# NCU06986, DUF221 domain-containing protein in Neurospora crassa

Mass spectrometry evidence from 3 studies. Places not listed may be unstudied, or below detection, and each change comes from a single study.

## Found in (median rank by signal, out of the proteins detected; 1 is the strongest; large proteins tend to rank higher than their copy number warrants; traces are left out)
- conidia: #990 of 3600 (1 study)
- cultured cells: #1100 of 3200 (2 studies, 760 to 1500)
- mycelium: #2500 of 3600 (1 study)